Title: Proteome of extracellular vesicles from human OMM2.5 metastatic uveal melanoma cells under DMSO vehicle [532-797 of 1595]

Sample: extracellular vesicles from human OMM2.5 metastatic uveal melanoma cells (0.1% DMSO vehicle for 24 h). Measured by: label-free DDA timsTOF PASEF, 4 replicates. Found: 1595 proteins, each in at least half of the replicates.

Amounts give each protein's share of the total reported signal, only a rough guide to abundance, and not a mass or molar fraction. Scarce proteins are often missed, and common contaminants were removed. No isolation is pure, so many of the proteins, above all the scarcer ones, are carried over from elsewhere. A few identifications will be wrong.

- ATIC (Bifunctional purine biosynthesis protein ATIC) [0.029%]
- CA2 (Carbonic anhydrase 2) [0.029%]
- GNAI1 (Guanine nucleotide-binding protein G(i) subunit alpha-1) [0.029%]
- CHD4 (Chromodomain-helicase-DNA-binding protein 4) [0.029%]
- CBX3 (Chromobox protein homolog 3) [0.029%]
- PSPC1 (Paraspeckle component 1) [0.029%]
- H2AZ2/H2AZ1 (Histone H2A.V) [0.029%]
- C1QTNF3 (Complement C1q tumor necrosis factor-related protein 3) [0.029%]
- FKBP4 (Peptidyl-prolyl cis-trans isomerase FKBP4) [0.029%]
- MPZL1 (Myelin protein zero-like protein 1) [0.029%]
- PHB2 (Prohibitin-2) [0.029%]
- SDHA (Succinate dehydrogenase [ubiquinone] flavoprotein subunit, mitochondrial) [0.029%]
- RPL35A (Large ribosomal subunit protein eL33) [0.028%]
- ARRDC1 (Arrestin domain-containing protein 1) [0.028%]
- PAICS (Bifunctional phosphoribosylaminoimidazole carboxylase/phosphoribosylaminoimidazole succinocarboxamide synthetase) [0.028%]
- PIN1 (Peptidyl-prolyl cis-trans isomerase NIMA-interacting 1) [0.028%]
- SF3B3 (Splicing factor 3B subunit 3) [0.028%]
- PRSS23 (Serine protease 23) [0.028%]
- NDRG1 (Protein NDRG1) [0.028%]
- IQGAP1 (Ras GTPase-activating-like protein IQGAP1) [0.028%]
- NNT (NAD(P) transhydrogenase, mitochondrial) [0.027%]
- MYO1G (Unconventional myosin-Ig) [0.027%]
- ATP5PB (ATP synthase peripheral stalk subunit b, mitochondrial) [0.027%]
- PSMC3 (26S proteasome regulatory subunit 6A) [0.027%]
- CTSD (Cathepsin D) [0.027%]
- HDGF (Hepatoma-derived growth factor) [0.027%]
- GSPT1/GSPT2 (Eukaryotic peptide chain release factor GTP-binding subunit ERF3A) [0.027%]
- EDNRB (Endothelin receptor type B) [0.027%]
- CCT3 (T-complex protein 1 subunit gamma) [0.027%]
- ITGAV (Integrin alpha-V) [0.027%]
- SERINC1 (Serine incorporator 1) [0.027%]
- SH3BGRL3 (SH3 domain-binding glutamic acid-rich-like protein 3) [0.027%]
- ALYREF (THO complex subunit 4) [0.027%]
- RPL22 (Large ribosomal subunit protein eL22) [0.027%]
- VPS25 (Vacuolar protein-sorting-associated protein 25) [0.027%]
- CLINT1 (Clathrin interactor 1) [0.027%]
- S100A8 (Protein S100-A8) [0.027%]
- P2RX4 (P2X purinoceptor 4) [0.026%]
- CD47 (Leukocyte surface antigen CD47) [0.026%]
- PIP4P1 (Type 1 phosphatidylinositol 4,5-bisphosphate 4-phosphatase) [0.026%]
- NEDD8 (Ubiquitin-like protein NEDD8) [0.026%]
- HSD17B10 (3-hydroxyacyl-CoA dehydrogenase type-2) [0.026%]
- SEC23B (Protein transport protein Sec23B) [0.026%]
- ADAM9 (Disintegrin and metalloproteinase domain-containing protein 9) [0.026%]
- PPP5C (Serine/threonine-protein phosphatase 5) [0.026%]
- IARS1 (Isoleucine--tRNA ligase, cytoplasmic) [0.026%]
- HADHB (Trifunctional enzyme subunit beta, mitochondrial) [0.026%]
- ITGA2 (Integrin alpha-2) [0.026%]
- KIRREL1 (Kin of IRRE-like protein 1) [0.026%]
- ARPC1B (Actin-related protein 2/3 complex subunit 1B) [0.026%]
- DDX1 (ATP-dependent RNA helicase DDX1) [0.026%]
- NANS (N-acetylneuraminate-9-phosphate synthase) [0.025%]
- WARS1 (Tryptophan--tRNA ligase, cytoplasmic) [0.025%]
- CD2AP (CD2-associated protein) [0.025%]
- DDX18 (ATP-dependent RNA helicase DDX18) [0.025%]
- EIF3F (Eukaryotic translation initiation factor 3 subunit F) [0.025%]
- RTN4 (Reticulon-4) [0.025%]
- RPL27 (Large ribosomal subunit protein eL27) [0.025%]
- CEP55 (Centrosomal protein of 55 kDa) [0.025%]
- NAP1L1/NAP1L4 (Nucleosome assembly protein 1-like 1) [0.025%]
- EIF3I (Eukaryotic translation initiation factor 3 subunit I) [0.025%]
- BTF3 (Transcription factor BTF3) [0.025%]
- DDOST (Dolichyl-diphosphooligosaccharide--protein glycosyltransferase 48 kDa subunit) [0.025%]
- APEH (Acylamino-acid-releasing enzyme) [0.025%]
- MCM5 (DNA replication licensing factor MCM5) [0.025%]
- SLC16A1 (Monocarboxylate transporter 1) [0.025%]
- IL1RAP (Interleukin-1 receptor accessory protein) [0.025%]
- SFN (14-3-3 protein sigma) [0.025%]
- SPTAN1 (Spectrin alpha chain, non-erythrocytic 1) [0.025%]
- DNAJB1 (DnaJ homolog subfamily B member 1) [0.025%]
- ANXA7 (Annexin A7) [0.025%]
- NHERF2 (Na(+)/H(+) exchange regulatory cofactor NHE-RF2) [0.025%]
- IGFBP7 (Insulin-like growth factor-binding protein 7) [0.025%]
- TOP1 (DNA topoisomerase 1) [0.025%]
- GARS1 (Glycine--tRNA ligase) [0.024%]
- ABCD3 (ATP-binding cassette sub-family D member 3) [0.024%]
- FLOT2 (Flotillin-2) [0.024%]
- NPTN (Neuroplastin) [0.024%]
- RPA1 (Replication protein A 70 kDa DNA-binding subunit) [0.024%]
- ACTR3 (Actin-related protein 3) [0.024%]
- SIRPA/SIRPB1 (Tyrosine-protein phosphatase non-receptor type substrate 1) [0.024%]
- VAMP7 (Vesicle-associated membrane protein 7) [0.024%]
- CHMP2B (Charged multivesicular body protein 2b) [0.024%]
- PARK7 (Parkinson disease protein 7) [0.024%]
- PIP4P2 (Type 2 phosphatidylinositol 4,5-bisphosphate 4-phosphatase) [0.024%]
- DDX17 (Probable ATP-dependent RNA helicase DDX17) [0.024%]
- SLC44A1 (Choline transporter-like protein 1) [0.024%]
- ENPP1 (Ectonucleotide pyrophosphatase/phosphodiesterase family member 1) [0.023%]
- NUDT1 (Oxidized purine nucleoside triphosphate hydrolase) [0.023%]
- ASS1 (Argininosuccinate synthase) [0.023%]
- SRP9 (Signal recognition particle 9 kDa protein) [0.023%]
- AKR1B1 (Aldo-keto reductase family 1 member B1) [0.023%]
- NT5E (5'-nucleotidase) [0.023%]
- SUMO2 (Small ubiquitin-related modifier 2) [0.023%]
- RPL37A (Large ribosomal subunit protein eL43) [0.023%]
- ANXA1 (Annexin A1) [0.023%]
- NRAS (GTPase NRas) [0.023%]
- NUP210 (Nuclear pore membrane glycoprotein 210) [0.023%]
- CYB5R3 (NADH-cytochrome b5 reductase 3) [0.023%]
- RDX (Radixin) [0.023%]
- ITGA7 (Integrin alpha-7) [0.022%]
- GNAI3 (Guanine nucleotide-binding protein G(i) subunit alpha-3) [0.022%]
- LRPPRC (Leucine-rich PPR motif-containing protein, mitochondrial) [0.022%]
- SNRNP200 (U5 small nuclear ribonucleoprotein 200 kDa helicase) [0.022%]
- VTI1B (Vesicle transport through interaction with t-SNAREs homolog 1B) [0.022%]
- RPL10/RPL10L (Large ribosomal subunit protein uL16) [0.022%]
- PDS5A (Sister chromatid cohesion protein PDS5 homolog A) [0.022%]
- IL6ST (Interleukin-6 receptor subunit beta) [0.022%]
- TBCA (Tubulin-specific chaperone A) [0.022%]
- GAA (Lysosomal alpha-glucosidase) [0.022%]
- EIF4A3 (Eukaryotic initiation factor 4A-III) [0.022%]
- TRIP11 (Thyroid receptor-interacting protein 11) [0.022%]
- EHD3 (EH domain-containing protein 3) [0.022%]
- CAPN1 (Calpain-1 catalytic subunit) [0.022%]
- PTBP1 (Polypyrimidine tract-binding protein 1) [0.022%]
- RAB8A (Ras-related protein Rab-8A) [0.022%]
- CDK1/CDK3 (Cyclin-dependent kinase 1) [0.022%]
- ASAH1 (Acid ceramidase) [0.022%]
- SNRPB/SNRPN (Small nuclear ribonucleoprotein-associated proteins B and B') [0.022%]
- PELI2 (E3 ubiquitin-protein ligase pellino homolog 2) [0.022%]
- U2SURP (U2 snRNP-associated SURP motif-containing protein) [0.022%]
- ADISSP (Adipose-secreted signaling protein) [0.022%]
- ADSL (Adenylosuccinate lyase) [0.022%]
- PLXNB2 (Plexin-B2) [0.022%]
- COPB2 (Coatomer subunit beta') [0.022%]
- FDPS (Farnesyl pyrophosphate synthase) [0.021%]
- HSD17B11 (Estradiol 17-beta-dehydrogenase 11) [0.021%]
- RAB5A (Ras-related protein Rab-5A) [0.021%]
- RPS24 (Small ribosomal subunit protein eS24) [0.021%]
- NDUFS2 (NADH dehydrogenase [ubiquinone] iron-sulfur protein 2, mitochondrial) [0.021%]
- G6PD (Glucose-6-phosphate 1-dehydrogenase) [0.021%]
- CTSB (Cathepsin B) [0.021%]
- IMMT (MICOS complex subunit MIC60) [0.021%]
- RAB32 (Ras-related protein Rab-32) [0.021%]
- KRT8 (Keratin, type II cytoskeletal 8) [0.021%]
- CHMP1A (Charged multivesicular body protein 1a) [0.021%]
- SRSF1 (Serine/arginine-rich splicing factor 1) [0.021%]
- CSNK2A1/CSNK2A3 (Casein kinase II subunit alpha) [0.021%]
- EIF1AX/EIF1AY (Eukaryotic translation initiation factor 1A, X-chromosomal) [0.021%]
- RALY (RNA-binding protein Raly) [0.021%]
- RPL38 (Large ribosomal subunit protein eL38) [0.021%]
- HSPH1 (Heat shock protein 105 kDa) [0.021%]
- XPO5 (Exportin-5) [0.021%]
- GLO1 (Lactoylglutathione lyase) [0.021%]
- EPHA2 (Ephrin type-A receptor 2) [0.021%]
- AHCYL1/AHCYL2 (S-adenosylhomocysteine hydrolase-like protein 1) [0.021%]
- ACP2 (Lysosomal acid phosphatase) [0.021%]
- STOML2 (Stomatin-like protein 2, mitochondrial) [0.02%]
- FH (Fumarate hydratase, mitochondrial) [0.02%]
- SRRM1 (Serine/arginine repetitive matrix protein 1) [0.02%]
- DARS1 (Aspartate--tRNA ligase, cytoplasmic) [0.02%]
- TOM1L1 (TOM1-like protein 1) [0.02%]
- PSAT1 (Phosphoserine aminotransferase) [0.02%]
- DHX15 (ATP-dependent RNA helicase DHX15) [0.02%]
- SLC4A2 (Anion exchange protein 2) [0.02%]
- TRIO (Triple functional domain protein) [0.02%]
- NPEPPS/NPEPPSL1 (Puromycin-sensitive aminopeptidase) [0.02%]
- AHNAK (Neuroblast differentiation-associated protein AHNAK) [0.02%]
- RAB9A (Ras-related protein Rab-9A) [0.02%]
- RPS29 (Small ribosomal subunit protein uS14) [0.02%]
- FMNL2 (Formin-like protein 2) [0.02%]
- RALA (Ras-related protein Ral-A) [0.02%]
- ILF2 (Interleukin enhancer-binding factor 2) [0.02%]
- PSMC4 (26S proteasome regulatory subunit 6B) [0.02%]
- DDX3X/DDX3Y (ATP-dependent RNA helicase DDX3X) [0.02%]
- KRT19 (Keratin, type I cytoskeletal 19) [0.02%]
- MATN2 (Matrilin-2) [0.02%]
- HSPA4 (Heat shock 70 kDa protein 4) [0.019%]
- ATP6V1A (V-type proton ATPase catalytic subunit A) [0.019%]
- CPVL (Probable serine carboxypeptidase CPVL) [0.019%]
- EPRS1 (Bifunctional glutamate/proline--tRNA ligase) [0.019%]
- RPL36 (Large ribosomal subunit protein eL36) [0.019%]
- RPL26/RPL26L1 (Large ribosomal subunit protein uL24) [0.019%]
- PFDN4 (Prefoldin subunit 4) [0.019%]
- TNIK (TRAF2 and NCK-interacting protein kinase) [0.019%]
- RPS20 (Small ribosomal subunit protein uS10) [0.019%]
- TOMM40 (Mitochondrial import receptor subunit TOM40 homolog) [0.019%]
- GBA1 (Lysosomal acid glucosylceramidase) [0.019%]
- ADH5 (Alcohol dehydrogenase class-3) [0.019%]
- PFKL (ATP-dependent 6-phosphofructokinase, liver type) [0.019%]
- PSME2 (Proteasome activator complex subunit 2) [0.019%]
- PA2G4 (Proliferation-associated protein 2G4) [0.019%]
- CLTA (Clathrin light chain A) [0.019%]
- TPP1 (Tripeptidyl-peptidase 1) [0.019%]
- GBE1 (1,4-alpha-glucan-branching enzyme) [0.019%]
- NID1 (Nidogen-1) [0.019%]
- DYNC1LI1 (Cytoplasmic dynein 1 light intermediate chain 1) [0.018%]
- VWA1 (von Willebrand factor A domain-containing protein 1) [0.018%]
- MARCKSL1 (MARCKS-related protein) [0.018%]
- UBA3 (NEDD8-activating enzyme E1 catalytic subunit) [0.018%]
- PRMT1 (Protein arginine N-methyltransferase 1) [0.018%]
- PSMD3 (26S proteasome non-ATPase regulatory subunit 3) [0.018%]
- RPS28 (Small ribosomal subunit protein eS28) [0.018%]
- ABCB6 (ATP-binding cassette sub-family B member 6) [0.018%]
- PSMD4 (26S proteasome non-ATPase regulatory subunit 4) [0.018%]
- RAB8B (Ras-related protein Rab-8B) [0.018%]
- PPP1CC/PPP1CA (Serine/threonine-protein phosphatase PP1-gamma catalytic subunit) [0.018%]
- SLC25A10 (Mitochondrial dicarboxylate carrier) [0.018%]
- CD276 (CD276 antigen) [0.018%]
- TNFRSF10B (Tumor necrosis factor receptor superfamily member 10B) [0.018%]
- DLD (Dihydrolipoyl dehydrogenase, mitochondrial) [0.018%]
- ITGA6 (Integrin alpha-6) [0.018%]
- DYNC1H1 (Cytoplasmic dynein 1 heavy chain 1) [0.018%]
- SLC6A8 (Sodium- and chloride-dependent creatine transporter 1) [0.018%]
- RPS26P11/RPS26 (Putative ribosomal protein eS26-like) [0.018%]
- HADHA (Trifunctional enzyme subunit alpha, mitochondrial) [0.018%]
- PDIA6 (Protein disulfide-isomerase A6) [0.018%]
- FKBP2 (Peptidyl-prolyl cis-trans isomerase FKBP2) [0.018%]
- LMNB2 (Lamin-B2) [0.018%]
- SRP14 (Signal recognition particle 14 kDa protein) [0.018%]
- NHERF1 (Na(+)/H(+) exchange regulatory cofactor NHE-RF1) [0.018%]
- UBQLN1 (Ubiquilin-1) [0.017%]
- PPID (Peptidyl-prolyl cis-trans isomerase D) [0.017%]
- HMGN2 (Non-histone chromosomal protein HMG-17) [0.017%]
- KPNB1 (Importin subunit beta-1) [0.017%]
- YARS1 (Tyrosine--tRNA ligase, cytoplasmic) [0.017%]
- SF3A1 (Splicing factor 3A subunit 1) [0.017%]
- CCDC124 (Coiled-coil domain-containing protein 124) [0.017%]
- LAMA5 (Laminin subunit alpha-5) [0.017%]
- RAB27A (Ras-related protein Rab-27A) [0.017%]
- PHPT1 (14 kDa phosphohistidine phosphatase) [0.017%]
- PSMD2 (26S proteasome non-ATPase regulatory subunit 2) [0.017%]
- NDUFS6 (NADH dehydrogenase [ubiquinone] iron-sulfur protein 6, mitochondrial) [0.017%]
- RAB14 (Ras-related protein Rab-14) [0.017%]
- ACSL3 (Fatty acid CoA ligase Acsl3) [0.017%]
- RNF20 (E3 ubiquitin-protein ligase BRE1A) [0.017%]
- EIF3L (Eukaryotic translation initiation factor 3 subunit L) [0.017%]
- HDAC1 (Histone deacetylase 1) [0.017%]
- PTPRJ (Receptor-type tyrosine-protein phosphatase eta) [0.017%]
- PRPF8 (Pre-mRNA-processing-splicing factor 8) [0.017%]
- SMARCC1 (SWI/SNF complex subunit SMARCC1) [0.017%]
- OGDH (2-oxoglutarate dehydrogenase complex component E1) [0.017%]
- PYGL (Glycogen phosphorylase, liver form) [0.017%]
- ACTR2 (Actin-related protein 2) [0.017%]
- FKBP5 (Peptidyl-prolyl cis-trans isomerase FKBP5) [0.017%]
- AP1B1 (AP-1 complex subunit beta-1) [0.017%]
- BAX (Apoptosis regulator BAX) [0.017%]
- APRT (Adenine phosphoribosyltransferase) [0.017%]
- CHMP3 (Charged multivesicular body protein 3) [0.017%]
- GPNMB (Transmembrane glycoprotein NMB) [0.017%]
- GTPBP1 (GTP-binding protein 1) [0.017%]
- TIPRL (TIP41-like protein) [0.017%]
- PEPD (Xaa-Pro dipeptidase) [0.017%]
- EFHD2 (EF-hand domain-containing protein D2) [0.017%]
- GJB1 (Gap junction beta-1 protein) [0.016%]
- BAG5 (BAG family molecular chaperone regulator 5) [0.016%]
- PSMC1 (26S proteasome regulatory subunit 4) [0.016%]
- LAMTOR4 (Ragulator complex protein LAMTOR4) [0.016%]
- ACAT1 (Acetyl-CoA acetyltransferase, mitochondrial) [0.016%]
- SORD (Sorbitol dehydrogenase) [0.016%]
- RBBP7 (Histone-binding protein RBBP7) [0.016%]
- ACO2 (Aconitate hydratase, mitochondrial) [0.016%]
- UQCRFS1/UQCRFS1P1 (Cytochrome b-c1 complex subunit Rieske, mitochondrial) [0.016%]
- IPO5 (Importin-5) [0.016%]
- RUVBL2 (RuvB-like 2) [0.016%]
- ABHD14B (Putative protein-lysine deacylase ABHD14B) [0.016%]
- ALDOC (Fructose-bisphosphate aldolase C) [0.016%]
- F2R (Proteinase-activated receptor 1) [0.016%]
- HADH (Hydroxyacyl-coenzyme A dehydrogenase, mitochondrial) [0.016%]
- PPP2CB/PPP2CA (Serine/threonine-protein phosphatase 2A catalytic subunit beta isoform) [0.016%]
- CCN3 (CCN family member 3) [0.016%]
- DAG1 (Dystroglycan 1) [0.016%]
- TUBB1 (Tubulin beta-1 chain) [0.016%]
- PFDN5 (Prefoldin subunit 5) [0.016%]
- TALDO1 (Transaldolase) [0.016%]
- GNAS (Guanine nucleotide-binding protein G(s) subunit alpha isoforms short) [0.016%]